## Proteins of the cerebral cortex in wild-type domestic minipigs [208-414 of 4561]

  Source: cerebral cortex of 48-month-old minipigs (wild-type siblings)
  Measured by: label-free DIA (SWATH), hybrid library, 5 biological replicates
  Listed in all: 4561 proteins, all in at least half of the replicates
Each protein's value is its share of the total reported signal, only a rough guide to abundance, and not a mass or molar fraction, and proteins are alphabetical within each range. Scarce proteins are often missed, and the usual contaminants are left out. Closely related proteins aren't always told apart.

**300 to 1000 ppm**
  A0A287ARG2 UBC core domain-containing protein
  A0A5K1VBH1
  AAK1 AP2-associated protein kinase 1 [F1SPM8]
  AARS1 Alanine--tRNA ligase [F1S431]
  ACAT1 Acetyl-CoA acetyltransferase, mitochondrial [I3LP02]
  ACLY ATP-citrate synthase [A0A8D0NPF0]
  ACOT7 palmitoyl-CoA hydrolase [A0A5G2Q9C4]
  ACTA1 Actin, alpha skeletal muscle [P68137]
  ACTBL2 Actin beta like 2 [A0A287A4R1]
  ACTN1 F-actin cross-linking protein [I3LLY3]
  ADD2 Adducin 2 [I3L5B0]
  ADD3 Adducin 3 [A0A4X1TIC1]
  ADH5 S-(hydroxymethyl)glutathione dehydrogenase [A0A287AZV4]
  AHCYL1 Adenosylhomocysteinase like 1 [E7EI18]
  AK1 Adenylate kinase isoenzyme 1 [P00571]
  AKR1B1 Aldo-keto reductase family 1 member B1 [P80276]
  ALB Albumin [P08835]
  ALDH2 Aldehyde dehydrogenase, mitochondrial [Q2XQV4]
  ALDH5A1 Succinate-semialdehyde dehydrogenase [F1RUE3]
  ALDH6A1 Methylmalonate-semialdehyde/malonate-semialdehyde dehydrogenase [acylating], mitochondrial [F1S3H1]
  AP2A2 Adaptor related protein complex 2 subunit alpha 2 [A0A5G2R890]
  ATP2A2 Sarcoplasmic/endoplasmic reticulum calcium ATPase 2 [P11607]
  ATP2B2 Calcium-transporting ATPase [A0A287B705]
  ATP2B4 Calcium-transporting ATPase [A0A287APC7]
  ATP5F1D ATP synthase F(1) complex subunit delta, mitochondrial [A0A286ZYL7]
  ATP5MG ATP synthase F(0) complex subunit g, mitochondrial [A0A4X1SSJ6]
  ATP5PB ATP synthase subunit b [A0A8D0MI69]
  ATP5PO ATP synthase peripheral stalk subunit OSCP, mitochondrial [Q2EN81]
  ATP6V0D1 V-type proton ATPase subunit [A0A5G2QDQ1]
  ATP6V1E1 ATPase H+ transporting V1 subunit E1 [K9J4U3]
  BCAN Brevican core protein [A0A287AHN9]
  BSN Bassoon presynaptic cytomatrix protein [A0A287A274]
  CA2 Carbonic anhydrase [F1RXC2]
  CACNA2D1 Calcium voltage-gated channel auxiliary subunit alpha2delta 1 [A0A287BIN3]
  CALB1 Calbindin [A0A287AN79]
  CALR Calreticulin [P28491]
  CAMK2D calcium/calmodulin-dependent protein kinase [A0A5G2RCS0]
  CAND1 Cullin associated and neddylation dissociated 1 [F2Z5R6]
  CAP1 Adenylyl cyclase-associated protein [F1SMC0]
  CAP2 Adenylyl cyclase-associated protein [F1RUJ0]
  CCT3 T-complex protein 1 subunit gamma [A0A5G2Q9C7]
  CCT4 T-complex protein 1 subunit delta [A0A4X1WBL9]
  CCT6A Chaperonin containing TCP1 subunit 6A [I3L9J4]
  CCT8 T-complex protein 1 subunit theta [I3LCA2]
  CLNS1A non-specific serine/threonine protein kinase [A0A5G2QRJ6]
  CLTA Clathrin light chain [A0A287A682]
  CNDP2 Cytosolic non-specific dipeptidase [F1SNL7]
  CNRIP1 CB1 cannabinoid receptor-interacting protein 1 [A0A5G2QNN7]
  COMT Catechol O-methyltransferase [F1RHN3]
  COX5A Cytochrome c oxidase subunit 5A, mitochondrial [F1SJ34]
  COX5B Cytochrome c oxidase subunit 5B, mitochondrial [Q5S3G4]
  CTSD Cathepsin D [P00795]
  CYC1 Cytochrome c1, heme protein, mitochondrial [A0A287AZF9]
  CYCS Cytochrome c [P62895]
  CYFIP2 Cytoplasmic FMR1-interacting protein [F1RQE9]
  DCLK1 Serine/threonine-protein kinase DCLK1 [A0A286ZLR2]
  DCTN1 Dynactin subunit 1 [A0A287B8J2]
  DCTN2 Dynactin subunit 2 [A0A5G2QD80]
  DLST Dihydrolipoyllysine-residue succinyltransferase component of 2-oxoglutarate dehydrogenase complex, mitochondrial [Q9N0F1]
  DMXL2 Dmx like 2 [A0A286ZW24]
  DNAJC6 Auxilin [A0A480ZET4]
  DPYSL5 Dihydropyrimidinase-related protein 5 [F1SDQ2]
  ECHS1 Enoyl-CoA hydratase, mitochondrial [A0A287AA21]
  EEF1A2 Elongation factor 1-alpha [B9W5V0]
  EEF1G Elongation factor 1-gamma [F1RPW9]
  EHD3 EH domain containing 3 [A0A480REB3]
  EIF4A2 RNA helicase [A0A4X1UGE4]
  EPB41L1 Protein 4.1 [A0A287B4Z4]
  EPB41L2 Protein 4.1 [F1S3M9]
  EPB41L3 Protein 4.1 [A0A287APA5]
  ETFA Electron transfer flavoprotein subunit alpha [A0A287AY35]
  ETFB Electron transfer flavoprotein subunit beta [Q6UAQ8]
  FABP3 Fatty acid-binding protein, heart [O02772]
  FAHD2A Fumarylacetoacetase-like C-terminal domain-containing protein [A0A5G2R332]
  FH Fumarate hydratase, mitochondrial [P10173]
  FHL1 Four and a half LIM domains protein 1 [A0A4X1SFB6]
  FMNL2 Formin like 2 [A0A5G2REY5]
  GANAB Neutral alpha-glucosidase AB [P79403]
  GLO1 Lactoylglutathione lyase [A0A8D0PDF1]
  GLS glutaminase [A0A287BFF4]
  GNB2 G protein subunit beta 2 [F2Z4Z8]
  GPD2 Glycerol-3-phosphate dehydrogenase [A0A286ZKW5]
  H1-3 Histone H2B [A0A5G2QML3]
  HADHA Trifunctional enzyme subunit alpha, mitochondrial [Q29554]
  HBB Hemoglobin, beta [A0A5G2QRW3]
  HDGFL3 HDGF like 3 [A0A287AQQ1]
  HINT1 Histidine triad nucleotide binding protein 1 [F1RKI3]
  HNRNPA2B1 Heterogeneous nuclear ribonucleoproteins A2/B1 [A0A287AW32]
  HNRNPK Heterogeneous nuclear ribonucleoprotein K [A0A4X1UTE2]
  HSD17B10 3-hydroxyacyl-CoA dehydrogenase type-2 [K7GP28]
  HSPA4 Heat shock 70 kDa protein 4 [A0A4X1UWJ9]
  HSPA4L Heat shock 70 kDa protein 4L [F1RRA7]
  HYOU1 Hypoxia up-regulated protein 1 [F1SAI8]
  IDH1 Isocitrate dehydrogenase [NADP] [A0A287B465]
  IDH3B Isocitrate dehydrogenase [NAD] subunit, mitochondrial [Q1G1K7]
  IDH3G Isocitrate dehydrogenase [NAD] subunit, mitochondrial [A0A480K0P7]
  K7GNH3
  K9IVI1
  KIF5C Kinesin-like protein [A0A480PZV2]
  KPNB1 Importin subunit beta-1 [F1RWJ5]
  L1CAM Neural cell adhesion molecule L1 [A0A5G2QE80]
  LANCL1 Glutathione S-transferase LANCL1 [A0A8D1RD34]
  LAP3 Cytosol aminopeptidase [P28839]
  LDHA L-lactate dehydrogenase A chain [P00339]
  LGALS1 Galectin 1 [A0A4X1V4X4]
  LOC100622246 Carbonyl reductase (NADPH) [A0A287BL83]
  LRPPRC Leucine-rich PPR motif-containing protein, mitochondrial [F1S5J1]
  MAG Myelin-associated glycoprotein [A0A5G2QRY2]
  MAOB Amine oxidase [flavin-containing] B [Q6PLK3]
  MAP1LC3B Microtubule-associated protein 1 light chain 3 beta [D7RA29]
  MAP2K1 Dual specificity mitogen-activated protein kinase kinase 1 [A0A287BK75]
  MAP4 Microtubule-associated protein [A0A286ZXD9]
  MAPK3 Mitogen-activated protein kinase [A0A480NH74]
  MAPRE3 Microtubule-associated protein RP/EB family member 3 [I3LQA8]
  MARCKS Myristoylated alanine-rich C-kinase substrate [A0A287BRL8]
  ME1 NADP-dependent malic enzyme [Q29558]
  ME3 Malic enzyme [F1STS4]
  MRPS5 Small ribosomal subunit protein uS5m [F1SU66]
  MT-CO2 Cytochrome c oxidase subunit 2 [Q69GF7]
  MYH9 Myosin-9 [A0A8W4FCU2]
  NAPA NSF attachment protein alpha [A0A5G2QNT7]
  NAPB NSF attachment protein beta [A0A5G2RGQ4]
  NCAN Neurocan [A0A8W4FKJ8]
  NCL Nucleolin [A0A8W4FC34]
  NDRG2 Protein NDRG2 [A0A480ZBJ4]
  NDUFA10 NADH dehydrogenase [ubiquinone] 1 alpha subcomplex subunit 10, mitochondrial [F1SIS9]
  NDUFA4 Cytochrome c oxidase subunit NDUFA4 [I3LJI1]
  NDUFV1 NADH dehydrogenase [ubiquinone] flavoprotein 1, mitochondrial [A0A4X1SZP7]
  NDUFV2 NADH dehydrogenase [ubiquinone] flavoprotein 2, mitochondrial [A0A287BG40]
  NEFH Neurofilament heavy polypeptide [F1RFH3]
  NME1 Nucleoside diphosphate kinase [A0A287AS29]
  NNT NAD(P) transhydrogenase, mitochondrial [A0A4X1STM2]
  NPTN Neuroplastin [F1SIC5]
  NQO2 Ribosyldihydronicotinamide dehydrogenase [quinone] [I3LLY4]
  NRCAM Neuronal cell adhesion molecule [A0A287BHG0]
  OGDHL 2-oxoglutarate dehydrogenase-like, mitochondrial [A0A286ZWR6]
  OPA1 Dynamin-like GTPase OPA1, mitochondrial [A0A286ZLB3]
  OPCML Opioid binding protein/cell adhesion molecule like [A0A8W4FNK2]
  OXR1 Oxidation resistance protein 1 [A0A480JWV7]
  P4HB Protein disulfide-isomerase [G9F6X8]
  PACSIN1 Protein kinase C and casein kinase substrate in neurons 1 [A0A287AHG5]
  PAFAH1B2 Platelet-activating factor acetylhydrolase IB subunit alpha2 [A0A4X1SWN4]
  PAK2 non-specific serine/threonine protein kinase [F1SQW0]
  PALM Paralemmin-1 [A0A286ZKH7]
  PCBP2 Poly(rC) binding protein 2 [A0A5G2QGE1]
  PDXK Pyridoxal kinase [O46560]
  PFKP ATP-dependent 6-phosphofructokinase [A0A287AB45]
  PFN2 Profilin [I3L660]
  PGAM2 Phosphoglycerate mutase [B5KJG2]
  PHB1 Prohibitin [F2Z543]
  PHYHIPL Phytanoyl-CoA 2-hydroxylase interacting protein like [A0A287AA99]
  PPA1 inorganic diphosphatase [A0A5G2QKC9]
  PPIE Peptidyl-prolyl cis-trans isomerase E [A0A286ZVZ7]
  PPP3CB Serine/threonine-protein phosphatase [K7GMY6]
  PPP3R1 Protein phosphatase 3 regulatory subunit B, alpha [A0A4X1WA18]
  PRDX6 Peroxiredoxin-6 [Q9TSX9]
  PRKCG Protein kinase C [F1RNJ0]
  PSAP Prosaposin [I3LS26]
  PSAT1 Phosphoserine aminotransferase [A0A5G2QUN4]
  PTGES3 Prostaglandin E synthase 3 [F1SL99]
  PTPRZ1 protein-tyrosine-phosphatase [A0A287BQK7]
  RAB11B small monomeric GTPase [F2Z5J9]
  RAC3 small monomeric GTPase [A0A287ATV4]
  RAN GTP-binding nuclear protein Ran [A0A5G2QZY6]
  RAP1A small monomeric GTPase [A0A4X1TAH5]
  RAP1GDS1 Rap1 GTPase-GDP dissociation stimulator 1 [I3LQI9]
  RDX Radixin [A0A286ZYV1]
  RHOA Ras homolog family member A [I3LVS7]
  RLBP1 Retinaldehyde-binding protein 1 [F1SK35]
  RNH1 Ribonuclease inhibitor [P10775]
  RTN1 Reticulon [I3LBH0]
  RTN3 Reticulon [F1RPY3]
  SDHB Succinate dehydrogenase [ubiquinone] iron-sulfur subunit, mitochondrial [Q007T0]
  SEPTIN3 Neuronal-specific septin-3 [F1SJQ3]
  SEPTIN5 Septin [A0A173G6H0]
  SEPTIN8 Septin [A0A5G2RND3]
  SEPTIN9 Septin 9 [A0A5G2R9R9]
  SGIP1 SH3-containing GRB2-like protein 3-interacting protein 1 [A0A480ESV1]
  SH3GLB2 Endophilin-B2 [A0A480KI35]
  SIRPA Signal regulatory protein alpha [F1S887]
  SIRT2 NAD-dependent protein deacetylase sirtuin-2 [A0A5G2QQH9]
  SKP1 S-phase kinase-associated protein 1 [A0A287ARU4]
  SLC12A5 Solute carrier family 12 member 5 [A0A286ZZQ4]
  SLC1A2 Amino acid transporter [A0A4X1SNF2]
  SLC25A12 Calcium-binding mitochondrial carrier protein Aralar1 [F1S086]
  SLC25A4 ADP/ATP translocase [A0A286ZIE8]
  SLC3A2 Solute carrier family 3 member 2 [I3LB80]
  SLC8A2 Sodium/calcium exchanger 1 [A0A480E1X2]
  SND1 Staphylococcal nuclease domain-containing protein [A0A4X1W1R6]
  SPTBN2 Spectrin beta chain [A0A287B3A4]
  SUCLG1 Succinate--CoA ligase [ADP/GDP-forming] subunit alpha, mitochondrial [O19069]
  TALDO1 Transaldolase [Q29593]
  TCP1 T-complex protein 1 subunit alpha [A0A8D1DJI5]
  TLN1 Talin 1 [A0A287BAK1]
  TLN2 Talin 2 [A0A287B272]
  TMOD2 Tropomodulin 2 [A0A287BG70]
  TOM1L2 TOM1-like protein 2 isoform 3 [A0A287BAN7]
  TPM3 Tropomyosin 3 [A0A287BDL6]
  TXN Thioredoxin [P82460]
  UQCRC2 Cytochrome b-c1 complex subunit 2, mitochondrial [F1RPD2]
  USP5 Ubiquitin carboxyl-terminal hydrolase 5 [A0A5G2QPU0]
  VAT1 Synaptic vesicle membrane protein VAT-1 homolog [I3L9V2]
  VAT1L Synaptic vesicle membrane protein VAT-1 homolog-like [F1S467]
  VCAN Versican core protein [A0A8W4FDP7]
  VPS35 Vacuolar protein sorting-associated protein 35 [A0A5G2R4Q7]
  WDR1 WD repeat-containing protein 1 [K9IVR7]
  WIPF2 WAS/WASL-interacting protein family member 2 [F1RXC5]